== SNCG (Gamma-synuclein), Bos taurus ==

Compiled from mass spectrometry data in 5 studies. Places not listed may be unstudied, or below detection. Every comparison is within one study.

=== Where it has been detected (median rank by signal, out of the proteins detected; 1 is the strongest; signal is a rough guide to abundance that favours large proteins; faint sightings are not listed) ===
* vitreous humor	#150 of 1200 (1 study)
* arcuate nucleus	#780 of 4300 (1 study)
* anterior pituitary	#1900 of 3800 (1 study)

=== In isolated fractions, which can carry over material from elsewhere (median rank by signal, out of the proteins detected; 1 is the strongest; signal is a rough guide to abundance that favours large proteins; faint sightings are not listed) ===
* lens cortex, soluble fraction	#25 of 710 (1 study)
* lens cortex, insoluble fraction	#36 of 1200 (1 study)
* rod outer segments, membranes	#680 of 2900 (1 study)

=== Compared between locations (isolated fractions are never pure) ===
* insoluble fraction of lens cortex fiber cells from bovine lenses | outer cortex region 1 vs outer cortex region 2 | 2× lower (n=4)
* soluble fraction of lens cortex fiber cells from bovine lenses | outer cortex region 1 vs outer cortex region 2 | 2.7× lower (n=4)
* insoluble fraction of lens cortex fiber cells from bovine lenses | outer cortex region 2 vs inner cortex | 1.6× lower (n=4)